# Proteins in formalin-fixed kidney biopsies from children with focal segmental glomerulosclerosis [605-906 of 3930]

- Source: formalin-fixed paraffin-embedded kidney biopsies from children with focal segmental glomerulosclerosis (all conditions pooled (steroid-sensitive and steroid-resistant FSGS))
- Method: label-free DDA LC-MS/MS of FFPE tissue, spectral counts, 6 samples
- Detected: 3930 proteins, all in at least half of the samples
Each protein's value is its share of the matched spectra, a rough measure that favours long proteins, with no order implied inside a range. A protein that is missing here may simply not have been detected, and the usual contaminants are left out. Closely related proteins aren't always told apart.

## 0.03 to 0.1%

| symbol | protein id | name |
| --- | --- | --- |
| AASS | Q9UDR5 | Alpha-aminoadipic semialdehyde synthase, mitochondrial |
| ABCD3 | P28288 | ATP-binding cassette sub-family D member 3 |
| ABHD14B | Q96IU4 | Putative protein-lysine deacylase ABHD14B |
| ACAD10 | Q6JQN1 | Acyl-CoA dehydrogenase family member 10 |
| ACTR2 | P61160 | Actin-related protein 2 |
| ADD3 | Q9UEY8 | Gamma-adducin |
| ADH5 | P11766 | Alcohol dehydrogenase class-3 |
| AFDN | P55196 | Afadin |
| AGT | P01019 | Angiotensinogen |
| AK3 | Q9UIJ7 | GTP:AMP phosphotransferase AK3, mitochondrial |
| AKAP12 | Q02952 | A-kinase anchor protein 12 |
| AKR1B1 | P15121 | Aldo-keto reductase family 1 member B1 |
| AKR7A2 | O43488 | Aflatoxin B1 aldehyde reductase member 2 |
| ALAD | P13716 | Delta-aminolevulinic acid dehydratase |
| ALDH3A2 | P51648 | Aldehyde dehydrogenase family 3 member A2 |
| ALDH5A1 | P51649 | Succinate-semialdehyde dehydrogenase, mitochondrial |
| AMACR | Q9UHK6 | Alpha-methylacyl-CoA racemase |
| ANXA7 | P20073 | Annexin A7 |
| AOX1 | Q06278 | Aldehyde oxidase |
| AP1B1 | Q10567 | AP-1 complex subunit beta-1 |
| AP1G1 | O43747 | AP-1 complex subunit gamma-1 |
| AP1M1 | Q9BXS5 | AP-1 complex subunit mu-1 |
| AP2A1 | O95782 | AP-2 complex subunit alpha-1 |
| AP2M1 | Q96CW1 | AP-2 complex subunit mu |
| APEX1 | P27695 | DNA repair nuclease/redox regulator APEX1 |
| APMAP | Q9HDC9 | Adipocyte plasma membrane-associated protein |
| APOE | P02649 | Apolipoprotein E |
| APOH | P02749 | Beta-2-glycoprotein 1 |
| APRT | P07741 | Adenine phosphoribosyltransferase |
| ARCN1 | P48444 | Coatomer subunit delta |
| ARHGAP1 | Q07960 | Rho GTPase-activating protein 1 |
| ARL6IP5 | O75915 | PRA1 family protein 3 |
| ARPC2 | O15144 | Actin-related protein 2/3 complex subunit 2 |
| ARPC4 | P59998 | Actin-related protein 2/3 complex subunit 4 |
| ASL | P04424 | Argininosuccinate lyase |
| ASPN | Q9BXN1 | Asporin |
| ATP1B1 | P05026 | Sodium/potassium-transporting ATPase subunit beta-1 |
| ATP5MF | P56134 | ATP synthase F(0) complex subunit f, mitochondrial |
| ATP6V0D1 | P61421 | V-type proton ATPase subunit d 1 |
| ATP6V1B1 | P15313 | V-type proton ATPase subunit B, kidney isoform |
| ATP6V1D | Q9Y5K8 | V-type proton ATPase subunit D |
| BBOX1 | O75936 | Gamma-butyrobetaine dioxygenase |
| BCKDHA | P12694 | 2-oxoisovalerate dehydrogenase subunit alpha, mitochondrial |
| BDH1 | Q02338 | D-beta-hydroxybutyrate dehydrogenase, mitochondrial |
| BLVRB | P30043 | Flavin reductase (NADPH) |
| C1QBP | Q07021 | Complement component 1 Q subcomponent-binding protein, mitochondrial |
| C9 | P02748 | Complement component C9 |
| CAP1 | Q01518 | Adenylyl cyclase-associated protein 1 |
| CASK | O14936 | Peripheral plasma membrane protein CASK |
| CCAR2 | Q8N163 | Cell cycle and apoptosis regulator protein 2 |
| CDH2 | P19022 | Cadherin-2 |
| CDHR2 | Q9BYE9 | Cadherin-related family member 2 |
| CFH | P08603 | Complement factor H |
| CLUH | O75153 | Clustered mitochondria protein homolog |
| CLYBL | Q8N0X4 | Citramalyl-CoA lyase, mitochondrial |
| CNN3 | Q15417 | Calponin-3 |
| COL15A1 | P39059 | Collagen alpha-1(XV) chain |
| COL1A2 | P08123 | Collagen alpha-2(I) chain |
| COPB2 | P35606 | Coatomer subunit beta' |
| CPNE3 | O75131 | Copine-3 |
| CRAT | P43155 | Carnitine O-acetyltransferase |
| CRYM | Q14894 | Ketimine reductase mu-crystallin |
| CSE1L | P55060 | Exportin-2 |
| CYB5A | P00167 | Cytochrome b5 |
| CYB5R1 | Q9UHQ9 | NADH-cytochrome b5 reductase 1 |
| CYC1 | P08574 | Cytochrome c1, heme protein, mitochondrial |
| CYCS | P99999 | Cytochrome c |
| CYP4A11 | Q02928 | Cytochrome P450 4A11 |
| DBI | P07108 | Acyl-CoA-binding protein |
| DBT | P11182 | Lipoamide acyltransferase component of branched-chain alpha-keto acid dehydrogenase complex, mitochondrial |
| DCTN2 | Q13561 | Dynactin subunit 2 |
| DDOST | P39656 | Dolichyl-diphosphooligosaccharide--protein glycosyltransferase 48 kDa subunit |
| DDT | P30046 | D-dopachrome decarboxylase |
| DDX3X | O00571 | ATP-dependent RNA helicase DDX3X |
| DDX5 | P17844 | Probable ATP-dependent RNA helicase DDX5 |
| DES | P17661 | Desmin |
| DGLUCY | Q7Z3D6 | D-glutamate cyclase, mitochondrial |
| DHRS4 | Q9BTZ2 | Dehydrogenase/reductase SDR family member 4 |
| DHTKD1 | Q96HY7 | 2-oxoadipate dehydrogenase complex component E1 |
| DNAJC11 | Q9NVH1 | DnaJ homolog subfamily C member 11 |
| DPP3 | Q9NY33 | Dipeptidyl peptidase 3 |
| DYSF | O75923 | Dysferlin |
| ECHDC2 | Q86YB7 | Enoyl-CoA hydratase domain-containing protein 2, mitochondrial |
| ECI1 | P42126 | Enoyl-CoA delta isomerase 1, mitochondrial |
| EHD2 | Q9NZN4 | EH domain-containing protein 2 |
| EIF3L | Q9Y262 | Eukaryotic translation initiation factor 3 subunit L |
| EIF4G1 | Q04637 | Eukaryotic translation initiation factor 4 gamma 1 |
| EIF5A | P63241 | Eukaryotic translation initiation factor 5A-1 |
| ERLIN2 | O94905 | Erlin-2 |
| ERP29 | P30040 | Endoplasmic reticulum resident protein 29 |
| ERP44 | Q9BS26 | Endoplasmic reticulum resident protein 44 |
| FABP3 | P05413 | Fatty acid-binding protein, heart |
| FARSA | Q9Y285 | Phenylalanine--tRNA ligase alpha subunit |
| FBLN1 | P23142 | Fibulin-1 |
| FECH | P22830 | Ferrochelatase, mitochondrial |
| FERMT2 | Q96AC1 | Fermitin family homolog 2 |
| FLII | Q13045 | Protein flightless-1 homolog |
| FLOT1 | O75955 | Flotillin-1 |
| FLOT2 | Q14254 | Flotillin-2 |
| FSCN1 | Q16658 | Fascin |
| FTH1 | P02794 | Ferritin heavy chain |
| G3BP1 | Q13283 | Ras GTPase-activating protein-binding protein 1 |
| G6PD | P11413 | Glucose-6-phosphate 1-dehydrogenase |
| GAA | P10253 | Lysosomal alpha-glucosidase |
| GALE | Q14376 | UDP-glucose 4-epimerase |
| GALK1 | P51570 | Galactokinase |
| GALM | Q96C23 | Galactose mutarotase |
| GBE1 | Q04446 | 1,4-alpha-glucan-branching enzyme |
| GCDH | Q92947 | Glutaryl-CoA dehydrogenase, mitochondrial |
| GET3 | O43681 | ATPase GET3 |
| GFM1 | Q96RP9 | Elongation factor G, mitochondrial |
| GLB1 | P16278 | Beta-galactosidase |
| GLYATL1 | Q969I3 | Glycine N-acyltransferase-like protein 1 |
| GNAS | P63092 | Guanine nucleotide-binding protein G(s) subunit alpha isoforms short |
| GPD2 | P43304 | Glycerol-3-phosphate dehydrogenase, mitochondrial |
| GPT | P24298 | Alanine aminotransferase 1 |
| GPX1 | P07203 | Glutathione peroxidase 1 |
| GSS | P48637 | Glutathione synthetase |
| GSTO1 | P78417 | Glutathione S-transferase omega-1 |
| GTF2I | P78347 | General transcription factor II-I |
| GUSB | P08236 | Beta-glucuronidase |
| H1-4 | P10412 | Histone H1.4 |
| H3C1 | P68431 | Histone H3.1 |
| HAAO | P46952 | 3-hydroxyanthranilate 3,4-dioxygenase |
| HARS1 | P12081 | Histidine--tRNA ligase, cytoplasmic |
| HDGF | P51858 | Hepatoma-derived growth factor |
| HDHD3 | Q9BSH5 | Haloacid dehalogenase-like hydrolase domain-containing protein 3 |
| HEXA | P06865 | Beta-hexosaminidase subunit alpha |
| HEXB | P07686 | Beta-hexosaminidase subunit beta |
| HKDC1 | Q2TB90 | Hexokinase HKDC1 |
| HMGB1 | P09429 | High mobility group protein B1 |
| HNRNPD | Q14103 | Heterogeneous nuclear ribonucleoprotein D0 |
| HNRNPDL | O14979 | Heterogeneous nuclear ribonucleoprotein D-like |
| HNRNPL | P14866 | Heterogeneous nuclear ribonucleoprotein L |
| HNRNPUL2 | Q1KMD3 | Heterogeneous nuclear ribonucleoprotein U-like protein 2 |
| HRG | P04196 | Histidine-rich glycoprotein |
| IBA57 | Q5T440 | Iron-sulfur cluster assembly factor IBA57, mitochondrial |
| IDH3A | P50213 | Isocitrate dehydrogenase [NAD] subunit alpha, mitochondrial |
| IGHA1 | P01876 | Immunoglobulin heavy constant alpha 1 |
| IGHM | P01871 | Immunoglobulin heavy constant mu |
| ISOC2 | Q96AB3 | Isochorismatase domain-containing protein 2 |
| IVD | P26440 | Isovaleryl-CoA dehydrogenase, mitochondrial |
| KARS1 | Q15046 | Lysine--tRNA ligase |
| KCTD12 | Q96CX2 | BTB/POZ domain-containing protein KCTD12 |
| KIF13B | Q9NQT8 | Kinesin-like protein KIF13B |
| KIF5B | P33176 | Kinesin-1 heavy chain |
| KMO | O15229 | Kynurenine 3-monooxygenase |
| L2HGDH | Q9H9P8 | L-2-hydroxyglutarate dehydrogenase, mitochondrial |
| LACTB2 | Q53H82 | Endoribonuclease LACTB2 |
| LAD1 | O00515 | Ladinin-1 |
| LAMTOR1 | Q6IAA8 | Ragulator complex protein LAMTOR1 |
| LCP1 | P13796 | Plastin-2 |
| LDHD | Q86WU2 | Probable D-lactate dehydrogenase, mitochondrial |
| LGALS1 | P09382 | Galectin-1 |
| LGALS3 | P17931 | Galectin-3 |
| LMAN1 | P49257 | Protein ERGIC-53 |
| LMNB1 | P20700 | Lamin-B1 |
| LPP | Q93052 | Lipoma-preferred partner |
| LRP1 | Q07954 | Prolow-density lipoprotein receptor-related protein 1 |
| LTF | P02788 | Lactotransferrin |
| MAPK1 | P28482 | Mitogen-activated protein kinase 1 |
| MAT2A | P31153 | S-adenosylmethionine synthase isoform type-2 |
| MAT2B | Q9NZL9 | Methionine adenosyltransferase 2 subunit beta |
| MIF | P14174 | Macrophage migration inhibitory factor |
| MOGS | Q13724 | Mannosyl-oligosaccharide glucosidase |
| MTARC2 | Q969Z3 | Mitochondrial amidoxime reducing component 2 |
| MYH14 | Q7Z406 | Myosin-14 |
| MYO18A | Q92614 | Unconventional myosin-XVIIIa |
| MYO1B | O43795 | Unconventional myosin-Ib |
| MYO1D | O94832 | Unconventional myosin-Id |
| NAPA | P54920 | Alpha-soluble NSF attachment protein |
| NCKAP1 | Q9Y2A7 | Nck-associated protein 1 |
| NCL | P19338 | Nucleolin |
| NDUFA13 | Q9P0J0 | NADH dehydrogenase [ubiquinone] 1 alpha subcomplex subunit 13 |
| NIPSNAP1 | Q9BPW8 | Protein NipSnap homolog 1 |
| NONO | Q15233 | Non-POU domain-containing octamer-binding protein |
| NOP56 | O00567 | Nucleolar protein 56 |
| NQO2 | P16083 | Ribosyldihydronicotinamide dehydrogenase [quinone] |
| NSF | P46459 | Vesicle-fusing ATPase |
| NUCB1 | Q02818 | Nucleobindin-1 |
| OGN | P20774 | Mimecan |
| PAICS | P22234 | Bifunctional phosphoribosylaminoimidazole carboxylase/phosphoribosylaminoimidazole succinocarboxamide synthetase |
| PALLD | Q8WX93 | Palladin |
| PAPLN | O95428 | Papilin |
| PARK7 | Q99497 | Parkinson disease protein 7 |
| PCYOX1 | Q9UHG3 | Prenylcysteine oxidase 1 |
| PDLIM2 | Q96JY6 | PDZ and LIM domain protein 2 |
| PICALM | Q13492 | Phosphatidylinositol-binding clathrin assembly protein |
| PIGR | P01833 | Polymeric immunoglobulin receptor |
| PIPOX | Q9P0Z9 | Peroxisomal sarcosine oxidase |
| PITRM1 | Q5JRX3 | Presequence protease, mitochondrial |
| PKP4 | Q99569 | Plakophilin-4 |
| PLEKHA7 | Q6IQ23 | Pleckstrin homology domain-containing family A member 7 |
| PLG | P00747 | Plasminogen |
| PLS1 | Q14651 | Plastin-1 |
| PMPCB | O75439 | Mitochondrial-processing peptidase subunit beta |
| PNPO | Q9NVS9 | Pyridoxine-5'-phosphate oxidase |
| PPA2 | Q9H2U2 | Inorganic pyrophosphatase 2, mitochondrial |
| PPL | O60437 | Periplakin |
| PPP1R7 | Q15435 | Protein phosphatase 1 regulatory subunit 7 |
| PRKAR2A | P13861 | cAMP-dependent protein kinase type II-alpha regulatory subunit |
| PRKCSH | P14314 | Glucosidase 2 subunit beta |
| PSMA6 | P60900 | Proteasome subunit alpha type-6 |
| PSMB1 | P20618 | Proteasome subunit beta type-1 |
| PSMB3 | P49720 | Proteasome subunit beta type-3 |
| PSMC3 | P17980 | 26S proteasome regulatory subunit 6A |
| PSMC4 | P43686 | 26S proteasome regulatory subunit 6B |
| PSMC5 | P62195 | 26S proteasome regulatory subunit 8 |
| PSMC6 | P62333 | 26S proteasome regulatory subunit 10B |
| PSMD1 | Q99460 | 26S proteasome non-ATPase regulatory subunit 1 |
| PSME1 | Q06323 | Proteasome activator complex subunit 1 |
| RAB2A | P61019 | Ras-related protein Rab-2A |
| RAD23B | P54727 | UV excision repair protein RAD23 homolog B |
| RAP1B | P61224 | Ras-related protein Rap-1b |
| RBM47 | A0AV96 | RNA-binding protein 47 |
| RENBP | P51606 | N-acylglucosamine 2-epimerase |
| RHOA | P61586 | Transforming protein RhoA |
| RNF213 | Q63HN8 | E3 ubiquitin-protein ligase RNF213 |
| RPL10A | P62906 | Large ribosomal subunit protein uL1 |
| RPL12 | P30050 | Large ribosomal subunit protein uL11 |
| RPL13A | P40429 | Large ribosomal subunit protein uL13 |
| RPL23 | P62829 | Large ribosomal subunit protein uL14 |
| RPL6 | Q02878 | Large ribosomal subunit protein eL6 |
| RPL7 | P18124 | Large ribosomal subunit protein uL30 |
| RPL9 | P32969 | Large ribosomal subunit protein uL6 |
| RPS10 | P46783 | Small ribosomal subunit protein eS10 |
| RPS2 | P15880 | Small ribosomal subunit protein uS5 |
| RPS3A | P61247 | Small ribosomal subunit protein eS1 |
| RPS4X | P62701 | Small ribosomal subunit protein eS4, X isoform |
| RPS8 | P62241 | Small ribosomal subunit protein eS8 |
| RPS9 | P46781 | Small ribosomal subunit protein uS4 |
| RUVBL2 | Q9Y230 | RuvB-like 2 |
| SAMHD1 | Q9Y3Z3 | Deoxynucleoside triphosphate triphosphohydrolase SAMHD1 |
| SAMM50 | Q9Y512 | Sorting and assembly machinery component 50 homolog |
| SARS1 | P49591 | Serine--tRNA ligase, cytoplasmic |
| SCIN | Q9Y6U3 | Scinderin |
| SCRIB | Q14160 | Protein scribble homolog |
| SEC22B | O75396 | Vesicle-trafficking protein SEC22b |
| SEC23A | Q15436 | Protein transport protein Sec23A |
| SEC24C | P53992 | Protein transport protein Sec24C |
| SEPTIN11 | Q9NVA2 | Septin-11 |
| SEPTIN2 | Q15019 | Septin-2 |
| SEPTIN9 | Q9UHD8 | Septin-9 |
| SERPINA5 | P05154 | Plasma serine protease inhibitor |
| SFXN3 | Q9BWM7 | Sideroflexin-3 |
| SLC12A1 | Q13621 | Solute carrier family 12 member 1 |
| SLC25A12 | O75746 | Electrogenic aspartate/glutamate antiporter SLC25A12, mitochondrial |
| SLC25A24 | Q6NUK1 | Mitochondrial adenyl nucleotide antiporter SLC25A24 |
| SLC25A3 | Q00325 | Solute carrier family 25 member 3 |
| SLC3A1 | Q07837 | Amino acid transporter heavy chain SLC3A1 |
| SLC5A12 | Q1EHB4 | Sodium-coupled monocarboxylate transporter 2 |
| SNX17 | Q15036 | Sorting nexin-17 |
| SOD1 | P00441 | Superoxide dismutase [Cu-Zn] |
| SORBS1 | Q9BX66 | Sorbin and SH3 domain-containing protein 1 |
| SORBS2 | O94875 | Sorbin and SH3 domain-containing protein 2 |
| SPR | P35270 | Sepiapterin reductase |
| SQOR | Q9Y6N5 | Sulfide:quinone oxidoreductase, mitochondrial |
| SSB | P05455 | Lupus La protein |
| STAT1 | P42224 | Signal transducer and activator of transcription 1-alpha/beta |
| STAT3 | P40763 | Signal transducer and activator of transcription 3 |
| STOML2 | Q9UJZ1 | Stomatin-like protein 2, mitochondrial |
| SUCLA2 | Q9P2R7 | Succinate--CoA ligase [ADP-forming] subunit beta, mitochondrial |
| SUN2 | Q9UH99 | SUN domain-containing protein 2 |
| TLN2 | Q9Y4G6 | Talin-2 |
| TMED10 | P49755 | Transmembrane emp24 domain-containing protein 10 |
| TUBA4A | P68366 | Tubulin alpha-4A chain |
| TXN | P10599 | Thioredoxin |
| TYMP | P19971 | Thymidine phosphorylase |
| UPF1 | Q92900 | Regulator of nonsense transcripts 1 |
| UQCRFS1 | P47985 | Cytochrome b-c1 complex subunit Rieske, mitochondrial |
| USO1 | O60763 | General vesicular transport factor p115 |
| USP9X | Q93008 | Ubiquitin carboxyl-terminal hydrolase 9X |
| UTRN | P46939 | Utrophin |
| VWA1 | Q6PCB0 | von Willebrand factor A domain-containing protein 1 |
| WARS1 | P23381 | Tryptophan--tRNA ligase, cytoplasmic |
| WASHC5 | Q12768 | WASH complex subunit 5 |
| XPNPEP2 | O43895 | Xaa-Pro aminopeptidase 2 |
| YWHAZ | P63104 | 14-3-3 protein zeta/delta |

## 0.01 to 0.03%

| gene | accession | protein |
| --- | --- | --- |
| ABHD11 | Q8NFV4 | sn-1-specific diacylglycerol lipase ABHD11 |
| AK1 | P00568 | Adenylate kinase isoenzyme 1 |
| AUH | Q13825 | Methylglutaconyl-CoA hydratase, mitochondrial |
| CYP27A1 | Q02318 | Sterol 26-hydroxylase, mitochondrial |
| EIF4G2 | P78344 | Eukaryotic translation initiation factor 4 gamma 2 |
| F9 | P00740 | Coagulation factor IX |
| GARS1 | P41250 | Glycine--tRNA ligase |
| HBD | P02042 | Hemoglobin subunit delta |
| HLA-DRA | P01903 | HLA class II histocompatibility antigen, DR alpha chain |
| HNRNPH3 | P31942 | Heterogeneous nuclear ribonucleoprotein H3 |
| NDUFB4 | O95168 | NADH dehydrogenase [ubiquinone] 1 beta subcomplex subunit 4 |
| PDLIM1 | O00151 | PDZ and LIM domain protein 1 |
| PFKP | Q01813 | ATP-dependent 6-phosphofructokinase, platelet type |
| PLXNB2 | O15031 | Plexin-B2 |
| POLDIP2 | Q9Y2S7 | Polymerase delta-interacting protein 2 |
| PSMA7 | O14818 | Proteasome subunit alpha type-7 |
| RSU1 | Q15404 | Ras suppressor protein 1 |
| SEPTIN7 | Q16181 | Septin-7 |
| SERPINB1 | P30740 | Leukocyte elastase inhibitor |
| STIP1 | P31948 | Stress-induced-phosphoprotein 1 |
| TMEM43 | Q9BTV4 | Transmembrane protein 43 |
| TPM3 | P06753 | Tropomyosin alpha-3 chain |
| TXNDC5 | Q8NBS9 | Thioredoxin domain-containing protein 5 |
| U2AF2 | P26368 | Splicing factor U2AF 65 kDa subunit |